Uncharacterized HTH La-type RNA-binding protein C1527.03 (SPAC1527.03), Schizosaccharomyces pombe [Q9P6K0]

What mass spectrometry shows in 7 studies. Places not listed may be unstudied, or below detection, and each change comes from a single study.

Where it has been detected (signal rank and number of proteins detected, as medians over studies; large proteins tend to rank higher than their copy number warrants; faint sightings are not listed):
- cultured cells | rank 1400 of 2400 (4 studies, 690 to 1500)

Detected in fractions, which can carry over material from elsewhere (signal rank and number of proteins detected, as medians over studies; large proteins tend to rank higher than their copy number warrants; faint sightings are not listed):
- cultured cells, culture medium | rank 560 of 2800 (1 study)

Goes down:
- Schizosaccharomyces pombe whole-cell lysates | phosphate-free medium for 4 h vs before starvation | 1.4×
- Schizosaccharomyces pombe whole-cell lysates | phosphate-free medium for 8 h vs before starvation | 1.7×
- Schizosaccharomyces pombe whole-cell lysates | phosphate-free medium for 12 h vs before starvation | 2.1×
- Schizosaccharomyces pombe whole-cell lysates | phosphate-free medium for 24 h vs before starvation | 2.7×
- culture medium of Schizosaccharomyces pombe cells grown in defined synthetic medium for 12 h | phosphate starvation for 12 h vs phosphate-replete medium | 2× (n=3)

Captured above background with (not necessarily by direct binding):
- anti-GFP pull-downs from fission yeast cells | Hap2-GFP pull-down vs untagged control | quantified only in Hap2-GFP bait (n=3)